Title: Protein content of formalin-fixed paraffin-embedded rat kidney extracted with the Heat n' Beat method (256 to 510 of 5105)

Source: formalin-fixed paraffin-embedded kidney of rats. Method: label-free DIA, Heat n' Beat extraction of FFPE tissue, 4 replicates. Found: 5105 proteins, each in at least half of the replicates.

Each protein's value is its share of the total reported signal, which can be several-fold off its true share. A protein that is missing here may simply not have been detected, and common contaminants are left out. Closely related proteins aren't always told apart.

- Idh3a – Isocitrate dehydrogenase [NAD] subunit, mitochondrial [F1LNF7] — 630 ppm
- Sod2 – Superoxide dismutase [Mn], mitochondrial [P07895] — 620 ppm
- Tkfc – Triokinase/FMN cyclase [Q4KLZ6] — 620 ppm
- Rps26 – Small ribosomal subunit protein eS26 [P62856] — 620 ppm
- Calb1 – Calbindin [P07171] — 620 ppm
- Rab11b – Ras-related protein Rab-11B [O35509] — 620 ppm
- Hsp90b1 – Endoplasmin [Q66HD0] — 610 ppm
- Hgd – Homogentisate 1,2-dioxygenase [G3V6C2] — 610 ppm
- Ndufs3 – NADH dehydrogenase [ubiquinone] iron-sulfur protein 3, mitochondrial [A0A8I6ADT5] — 610 ppm
- Nipsnap1 – Nipsnap homolog 1 [A0A8I5ZW49] — 600 ppm
- Tf – Signal recognition particle receptor subunit beta [Q7TMC7] — 600 ppm
- Ndufa13 – NADH dehydrogenase [ubiquinone] 1 alpha subcomplex subunit 13 [F1LZC5] — 590 ppm
- Ywhaq – 14-3-3 protein theta [P68255] — 590 ppm
- Got1 – Aspartate aminotransferase, cytoplasmic [P13221] — 590 ppm
- Ndufv1 – NADH dehydrogenase [ubiquinone] flavoprotein 1, mitochondrial [Q5XIH3] — 590 ppm
- Rpl19 – Large ribosomal subunit protein eL19 [P84100] — 580 ppm
- Suclg1 – Succinate--CoA ligase [ADP/GDP-forming] subunit alpha, mitochondrial [P13086] — 580 ppm
- Clic1 – Chloride intracellular channel protein 1 [Q6MG61] — 580 ppm
- Rpl12 – Large ribosomal subunit protein uL11 [P23358] — 580 ppm
- Mgam – Maltase-glucoamylase 2 [D3ZTX4] — 580 ppm
- Clic4 – Chloride intracellular channel protein [G3V8C4] — 580 ppm
- Nit1 – Deaminated glutathione amidase [Q7TQ94] — 580 ppm
- Rpl13 – Large ribosomal subunit protein eL13 [P41123] — 580 ppm
- Atp6v1e1 – V-type proton ATPase subunit E 1 [Q6PCU2] — 570 ppm
- Ywhae – 14-3-3 protein epsilon [P62260] — 570 ppm
- Rpsa – Small ribosomal subunit protein uS2 [P38983] — 570 ppm
- Decr1 – 2,4-dienoyl-CoA reductase [(3E)-enoyl-CoA-producing], mitochondrial [Q64591] — 570 ppm
- Vil1 [B5DFA0] — 570 ppm
- Dbi – Acyl-CoA-binding protein [P11030] — 570 ppm
- Galm – Galactose mutarotase [Q66HG4] — 560 ppm
- Rpl18 – Large ribosomal subunit protein eL18 [P12001] — 560 ppm
- Haao – 3-hydroxyanthranilate 3,4-dioxygenase [P46953] — 560 ppm
- Rpl9 – Large ribosomal subunit protein uL6 [P17077] — 560 ppm
- Rplp2 – Large ribosomal subunit protein P2 [P02401] — 550 ppm
- Lmnb2 – Lamin B2 [D3ZLC1] — 550 ppm
- Ctsa – Carboxypeptidase [A0A8I6ARV9] — 550 ppm
- Rpl14 [A0A8I5ZPM1] — 550 ppm
- Nit2 – Omega-amidase NIT2 [Q497B0] — 550 ppm
- Hnrnpu – Heterogeneous nuclear ribonucleoprotein U [Q6IMY8] — 550 ppm
- Lgmn – Legumain [Q9R0J8] — 540 ppm
- Arhgdia – Rho GDP-dissociation inhibitor 1 [Q5XI73] — 540 ppm
- Hykk – Hydroxylysine kinase [D3ZUX1] — 540 ppm
- Atp5me – ATP synthase F(0) complex subunit e, mitochondrial [P29419] — 540 ppm
- Rpl35al6 – Large ribosomal subunit protein eL33 [F1M0T2] — 540 ppm
- Lamc3 – Laminin subunit gamma 3 [A0A0G2K023] — 530 ppm
- Grhpr – Glyoxylate reductase/hydroxypyruvate reductase [A0A8J8XIM5] — 530 ppm
- Rpl27a – Large ribosomal subunit protein uL15 [P18445] — 530 ppm
- Mpst – 3-mercaptopyruvate sulfurtransferase [P97532] — 530 ppm
- Rpl13a – Large ribosomal subunit protein uL13 [Q5RK10] — 530 ppm
- Vcp – Transitional endoplasmic reticulum ATPase [P46462] — 520 ppm
- Rps2 – Small ribosomal subunit protein uS5 [P27952] — 520 ppm
- Gsto1 – Glutathione S-transferase omega-1 [Q9Z339] — 520 ppm
- Oplah – 5-oxoprolinase (ATP-hydrolysing) [A0A8I5ZZD3] — 520 ppm
- Hpd – 4-hydroxyphenylpyruvate dioxygenase [P32755] — 520 ppm
- Clta – Clathrin light chain A [P08081] — 520 ppm
- Msra – Mitochondrial peptide methionine sulfoxide reductase [Q923M1] — 510 ppm
- Ech1 – Delta(3,5)-Delta(2,4)-dienoyl-CoA isomerase, mitochondrial [Q62651] — 510 ppm
- Tgm2 – Protein-glutamine gamma-glutamyltransferase 2 [Q9WVJ6] — 510 ppm
- Rps18 – Small ribosomal subunit protein uS13 [P62271] — 510 ppm
- Pccb [Q68FZ8] — 510 ppm
- Rps15a – Small ribosomal subunit protein uS8 [P62246] — 510 ppm
- Ak2 – Adenylate kinase 2, mitochondrial [A0A0G2JSG6] — 510 ppm
- Phb2 – Prohibitin-2 [Q5XIH7] — 510 ppm
- Acot1 – Acyl-coenzyme A thioesterase 1 [O88267] — 500 ppm
- Sptan1 – Spectrin alpha chain, non-erythrocytic 1 [P16086] — 500 ppm
- Pck1 – Phosphoenolpyruvate carboxykinase, cytosolic [GTP] [P07379] — 500 ppm
- Eif4a1 – RNA helicase [F7F7A6] — 490 ppm
- Rack1 – Small ribosomal subunit protein RACK1 [P63245] — 490 ppm
- Pdxk – Pyridoxal kinase [G3V647] — 490 ppm
- Gcdh – Glutaryl-CoA dehydrogenase, mitochondrial [A0A8I5ZN89] — 490 ppm
- Rps6 – Small ribosomal subunit protein eS6 [P62755] — 490 ppm
- Sdhb – Succinate dehydrogenase [ubiquinone] iron-sulfur subunit, mitochondrial [P21913] — 480 ppm
- Tmsb4x – Thymosin beta-4 [P62329] — 480 ppm
- Acaa1a – 3-ketoacyl-CoA thiolase A, peroxisomal [P21775] — 480 ppm
- Rpl5 – Large ribosomal subunit protein uL18 [P09895] — 480 ppm
- Pcbp1 – Poly(rC) binding protein 1 [A0A8I6AH91] — 480 ppm
- Acot2 – Acyl-coenzyme A thioesterase 2, mitochondrial [O55171] — 480 ppm
- Pgrmc1 – Membrane-associated progesterone receptor component 1 [P70580] — 470 ppm
- LOC120097492 – Small ribosomal subunit protein uS4 [M0RB65] — 470 ppm
- Aldoa – Fructose-bisphosphate aldolase A [P05065] — 470 ppm
- Rps5 – Small ribosomal subunit protein uS7 [A0A0G2K200] — 470 ppm
- Taldo1 – Transaldolase [Q9EQS0] — 460 ppm
- Rps3a – Small ribosomal subunit protein eS1 [P49242] — 460 ppm
- Rpl3 – Large ribosomal subunit protein uL3 [P21531] — 460 ppm
- Amacr – Alpha-methylacyl-CoA racemase [P70473] — 460 ppm
- Rpl31 – Large ribosomal subunit protein eL31 [P62902] — 460 ppm
- Hspg2 – Basement membrane-specific heparan sulfate proteoglycan core protein [A0A8I6ASH2] — 460 ppm
- Scpep1 – Retinoid-inducible serine carboxypeptidase [Q920A6] — 460 ppm
- Hadhb – Trifunctional enzyme subunit beta, mitochondrial [Q60587] — 450 ppm
- Sucla2 – Succinate--CoA ligase [ADP-forming] subunit beta, mitochondrial [F1LM47] — 450 ppm
- Cct8 – T-complex protein 1 subunit theta [D4ACB8] — 450 ppm
- Blvra – Biliverdin reductase A [Q6AZ33] — 450 ppm
- Gsta4 – Glutathione S-transferase alpha-4 [P14942] — 450 ppm
- Ces2g – Carboxylic ester hydrolase [A0A0G2K0C1] — 450 ppm
- Vat1 – Synaptic vesicle membrane protein VAT-1 homolog [Q3MIE4] — 450 ppm
- Srsf3 [A0A0U1RRV7] — 440 ppm
- Rps20 – Small ribosomal subunit protein uS10 [P60868] — 440 ppm
- Qdpr – Dihydropteridine reductase [P11348] — 440 ppm
- H1-0 – Histone H1.0 [P43278] — 440 ppm
- Aco1 – Aconitase 1 [A0A8I5ZLC2] — 440 ppm
- Gnai2 – Guanine nucleotide-binding protein G(i) subunit alpha-2 [P04897] — 440 ppm
- Enpep – Aminopeptidase [A0A0G2JTI8] — 440 ppm
- Iah1 – Isoamyl acetate-hydrolyzing esterase 1 homolog [Q711G3] — 440 ppm
- Tnnc2 – Troponin C, skeletal muscle [Q304F3] — 430 ppm
- Bckdha – 2-oxoisovalerate dehydrogenase subunit alpha, mitochondrial [P11960] — 430 ppm
- Hagh – Hydroxyacylglutathione hydrolase, mitochondrial [O35952] — 430 ppm
- Hmgcl – Hydroxymethylglutaryl-CoA lyase, mitochondrial [A0A8I5ZY90] — 430 ppm
- Cyb5a – Cytochrome b5 [P00173] — 430 ppm
- Bhmt2 – S-methylmethionine--homocysteine S-methyltransferase BHMT2 [Q68FT5] — 430 ppm
- Immt – MICOS complex subunit MIC60 [A0A0G2JVH4] — 430 ppm
- Rps11 – Small ribosomal subunit protein uS17 [P62282] — 420 ppm
- Psat1 – Phosphoserine aminotransferase [A0A0G2K931] — 420 ppm
- Rps16 – Small ribosomal subunit protein uS9 [P62250] — 420 ppm
- Crym – Ketimine reductase mu-crystallin [Q9QYU4] — 420 ppm
- Mep1b – Meprin A subunit beta [P28826] — 420 ppm
- Mccc2 – Methylcrotonoyl-CoA carboxylase beta chain, mitochondrial [Q5XIT9] — 420 ppm
- Sfpq – Splicing factor proline/glutamine rich (Polypyrimidine tract binding protein associated) [Q4KM71] — 420 ppm
- Dpp7 – Dipeptidyl peptidase 2 [Q9EPB1] — 420 ppm
- Capza2 – F-actin-capping protein subunit alpha-2 [Q3T1K5] — 420 ppm
- Dpep1 – Dipeptidase 1 [P31430] — 410 ppm
- Mccc1 – Methylcrotonoyl-CoA carboxylase subunit alpha, mitochondrial [A0A8I6AQ31] — 410 ppm
- Rpl35 – Large ribosomal subunit protein uL29 [P17078] — 410 ppm
- Tagln2 – Transgelin-2 [Q5XFX0] — 410 ppm
- Cyc1 – Cytochrome c-1 [D3ZFQ8] — 410 ppm
- Col6a3 – Collagen alpha-3(VI) chain [A0A8I6AHL9] — 410 ppm
- Lap3 – Cytosol aminopeptidase [Q68FS4] — 410 ppm
- Sri – Sorcin [A0A8I5ZTT7] — 410 ppm
- Phb1 – Prohibitin 1 [P67779] — 410 ppm
- Fmo3 – Flavin-containing monooxygenase 3 [Q9EQ76] — 410 ppm
- Srsf2 – Serine/arginine-rich splicing factor 2 [Q6PDU1] — 400 ppm
- Chdh – Choline dehydrogenase, mitochondrial [Q6UPE0] — 400 ppm
- Gnb1 – Guanine nucleotide-binding protein G(I)/G(S)/G(T) subunit beta-1 [P54311] — 400 ppm
- Bphl – Biphenyl hydrolase like [F7FBS0] — 400 ppm
- Gstm2 – Glutathione S-transferase Mu 2 [P08010] — 400 ppm
- Ldhc – L-lactate dehydrogenase C chain [P19629] — 400 ppm
- P56571 – ES1 protein homolog, mitochondrial — 400 ppm
- Suox [A0A8I6ABF6] — 400 ppm
- Rpl23 – Large ribosomal subunit protein uL14 [P62832] — 400 ppm
- P4hb – Protein disulfide-isomerase [P04785] — 390 ppm
- Dbt [A0A8I6A4P4] — 390 ppm
- Tubb2a – Tubulin beta-2A chain [P85108] — 390 ppm
- Csrp1 – Cysteine and glycine-rich protein 1 [P47875] — 390 ppm
- Csad – Cysteine sulfinic acid decarboxylase [Q64611] — 380 ppm
- Cs – Citrate synthase [A0A8I6GLW2] — 380 ppm
- Tuba3a – Tubulin alpha-3 chain [Q68FR8] — 380 ppm
- Pah – Phenylalanine-4-hydroxylase [P04176] — 380 ppm
- Canx – Calnexin [P35565] — 380 ppm
- Dcxr – L-xylulose reductase [Q920P0] — 380 ppm
- Hnrnpc [A0A8I6A698] — 370 ppm
- Apoe – Apolipoprotein E [P02650] — 370 ppm
- Ran – GTP-binding nuclear protein Ran [P62828] — 370 ppm
- Thnsl2 – Threonine synthase-like 2 [A0A8L2Q4L2] — 370 ppm
- Ctsb – Cathepsin B [Q6IN22] — 370 ppm
- Aprt – Adenine phosphoribosyltransferase [P36972] — 370 ppm
- Pcca – Propionyl-CoA carboxylase alpha chain, mitochondrial [A0A8I5YBZ6] — 370 ppm
- Pnp – Purine nucleoside phosphorylase [P85973] — 370 ppm
- Cisd1 – CDGSH iron-sulfur domain-containing protein 1 [B0K020] — 370 ppm
- Fkbp2 – peptidylprolyl isomerase [A0A8I6GH88] — 370 ppm
- Ube2n – Ubiquitin-conjugating enzyme E2 N [Q9EQX9] — 370 ppm
- Rpl10 – Large ribosomal subunit protein uL16 [Q6PDV7] — 360 ppm
- Mme – Neprilysin [P07861] — 360 ppm
- Col1a1 – Collagen alpha-1(I) chain [P02454] — 360 ppm
- Hnrnpd – Heterogeneous nuclear ribonucleoprotein D0 [Q9JJ54] — 360 ppm
- Rpl27 – Large ribosomal subunit protein eL27 [P61354] — 360 ppm
- Wdr1 – WD repeat-containing protein 1 [Q5RKI0] — 360 ppm
- Cotl1 – Coactosin-like protein [B0BNA5] — 360 ppm
- C3 – Complement C3 [M0RBJ7] — 360 ppm
- Rap1b – Ras-related protein Rap-1b [Q62636] — 360 ppm
- Rab14 – Ras-related protein Rab-14 [P61107] — 350 ppm
- Rpl18a – Large ribosomal subunit protein eL20 [P62718] — 350 ppm
- Akr1c13 – Aldo-keto reductase family 1, member C13 [A0A8I6AD50] — 350 ppm
- Arpc4 – Actin-related protein 2/3 complex subunit 4 [A0A8I6ALX8] — 350 ppm
- Rpl34 [B2RZD4] — 350 ppm
- Col4a2 – Collagen type IV alpha 2 chain [A0A8I6AVZ9] — 350 ppm
- Hnrnpf – Heterogeneous nuclear ribonucleoprotein F [Q794E4] — 350 ppm
- Akr1c15 – Aldo-keto reductase family 1 member C15 [D3ZF77] — 350 ppm
- Xpnpep2 – Xaa-Pro aminopeptidase 2 [Q99MA2] — 340 ppm
- Ube2v1 – Ubiquitin conjugating enzyme E2 V1 [D3ZFY8] — 340 ppm
- Ugdh – UDP-glucose 6-dehydrogenase [G3V6C4] — 340 ppm
- Cryab – Alpha-crystallin B chain [P23928] — 340 ppm
- Akr1c12l1 – Aldo-keto reductase family 1, member C12-like 1 [A2VD16] — 340 ppm
- Rps7 – Small ribosomal subunit protein eS7 [P62083] — 340 ppm
- Mug1 – Murinoglobulin 1 [D4A6E3] — 340 ppm
- Shmt1 – Serine hydroxymethyltransferase [Q6TXG7] — 340 ppm
- St13 – Hsc70-interacting protein [P50503] — 340 ppm
- Fahd1 – Oxaloacetate tautomerase FAHD1, mitochondrial [Q6AYQ8] — 340 ppm
- Bckdhb – 2-oxoisovalerate dehydrogenase subunit beta, mitochondrial [P35738] — 340 ppm
- Cstb – Cystatin-B [P01041] — 340 ppm
- Tmpo [A0A8I6GF99] — 330 ppm
- Lmna – Lamin A/C [G3V8L3] — 330 ppm
- Hibadh – 3-hydroxyisobutyrate dehydrogenase, mitochondrial [P29266] — 330 ppm
- Ywhab – 14-3-3 protein beta/alpha [P35213] — 330 ppm
- Ndufa4 [B2RZD6] — 330 ppm
- Hnrnpm – Heterogeneous nuclear ribonucleoprotein M [Q62826] — 330 ppm
- Rps19 – Small ribosomal subunit protein eS19 [P17074] — 330 ppm
- Hnrnpab – Heterogeneous nuclear ribonucleoprotein A/B [A0A8J8XXQ6] — 330 ppm
- Gpd1 – Glycerol-3-phosphate dehydrogenase [NAD(+)], cytoplasmic [O35077] — 330 ppm
- Acss1 – Acetyl-coenzyme A synthetase [D3ZZN3] — 330 ppm
- Miox – Inositol oxygenase [Q9QXN4] — 330 ppm
- Ndufs2 – NADH dehydrogenase [ubiquinone] iron-sulfur protein 2, mitochondrial [Q641Y2] — 330 ppm
- Dnpep – Aspartyl aminopeptidase [A0A8I6A8L3] — 330 ppm
- Rpl36l3 – 60S ribosomal protein L36 [D3ZZ95] — 330 ppm
- Rps13 – Small ribosomal subunit protein uS15 [P62278] — 330 ppm
- Ak3 – GTP:AMP phosphotransferase AK3, mitochondrial [Q6P2A5] — 320 ppm
- Rpl32 – Large ribosomal subunit protein eL32 [P62912] — 320 ppm
- Eef1g – Elongation factor 1-gamma [Q68FR6] — 320 ppm
- Rpl38 – Large ribosomal subunit protein eL38 [P63174] — 320 ppm
- Flna [C0JPT7] — 320 ppm
- Acp1 – Low molecular weight phosphotyrosine protein phosphatase [P41498] — 320 ppm
- Decr2 – Peroxisomal 2,4-dienoyl-CoA reductase [(3E)-enoyl-CoA-producing] [Q9Z2M4] — 320 ppm
- Gsta5 – Glutathione S-transferase alpha-5 [P46418] — 320 ppm
- Col6a1 – Collagen alpha-1(VI) chain [D3ZUL3] — 320 ppm
- Rplp0 – Large ribosomal subunit protein uL10 [P19945] — 320 ppm
- Pycr3 – Pyrroline-5-carboxylate reductase 3 [A0A8I5Y6S6] — 310 ppm
- Fahd2a – Oxaloacetate tautomerase FAHD2A, mitochondrial [A0A8I5ZMZ1] — 310 ppm
- Hint2 – Histidine triad nucleotide binding protein 2 [D4AB01] — 310 ppm
- Pdzk1ip1 – PDZK1-interacting protein 1 [Q923S2] — 310 ppm
- Rab7a – Ras-related protein Rab-7a [P09527] — 310 ppm
- Ehhadh – Peroxisomal bifunctional enzyme [P07896] — 310 ppm
- Nid2 – Nidogen-2 [B5DFC9] — 310 ppm
- Vcl – Vinculin [P85972] — 310 ppm
- Gsr – Glutathione reductase [A0A8I6A0A3] — 310 ppm
- Ndufa2 [A0A8I5ZKJ3] — 300 ppm
- Rpl24 – Large ribosomal subunit protein eL24 [P83732] — 300 ppm
- Pm20d1 – N-fatty-acyl-amino acid synthase/hydrolase PM20D1 [F1M0Q9] — 300 ppm
- Rpl7-ps3 – Ab2-073 [Q7TP62] — 300 ppm
- Anxa6 – Annexin [A0A8I5ZMD4] — 300 ppm
- Glod5 – Glyoxalase domain containing 5 [D3Z9B0] — 300 ppm
- Gapdh – Glyceraldehyde-3-phosphate dehydrogenase [P04797] — 300 ppm
- Rps23 – Small ribosomal subunit protein uS12 [P62268] — 300 ppm
- Bdh2 – Dehydrogenase/reductase SDR family member 6 [D4A1J4] — 300 ppm
- Phgdh – D-3-phosphoglycerate dehydrogenase [O08651] — 300 ppm
- Mthfd1 – C-1-tetrahydrofolate synthase, cytoplasmic [P27653] — 300 ppm
- Dab2 – Disabled homolog 2 [O88797] — 300 ppm
- LOC100364427 [A0A8I6AKK1] — 290 ppm
- Pbld – Phenazine biosynthesis-like domain-containing protein [Q68G31] — 290 ppm
- Bsg – Basigin [P26453] — 290 ppm
- Rpl11 – Large ribosomal subunit protein uL5 [P62914] — 290 ppm
- Arf1 – ADP-ribosylation factor 1 [P84079] — 290 ppm
- Sec31a – Protein transport protein Sec31A [Q9Z2Q1] — 290 ppm
- Myh4 – Myosin-4 [Q29RW1] — 290 ppm
- Ptgr3 – 15-oxoprostaglandin 13-reductase [D4A264] — 290 ppm
- Aldh1l1 – Cytosolic 10-formyltetrahydrofolate dehydrogenase [P28037] — 290 ppm
- Flnb – Filamin B [A0A0G2JXT8] — 280 ppm
- B2m – Beta-2-microglobulin [P07151] — 280 ppm
- Rpl17 – Large ribosomal subunit protein uL22 [P24049] — 280 ppm
- Hadha – Trifunctional enzyme subunit alpha, mitochondrial [Q64428] — 280 ppm
- Ldhd – Probable D-lactate dehydrogenase, mitochondrial [A0A0G2K1W9] — 280 ppm
- Naca – Nascent polypeptide associated complex subunit alpha [M0R9L0] — 280 ppm
- Hnrnph2 – Heterogeneous nuclear ribonucleoprotein H2 [Q6AY09] — 280 ppm
- Nid1 – Nidogen 1 [F1LM84] — 280 ppm
- Rpl4-ps1 – Large ribosomal subunit protein uL4 [A0A8I6ASF5] — 280 ppm
- Anp32a – Acidic leucine-rich nuclear phosphoprotein 32 family member A [P49911] — 280 ppm
- Itgb1 – Integrin beta [A0A8I6GKJ1] — 280 ppm
- Myl12a [A0A8I5ZNJ5] — 280 ppm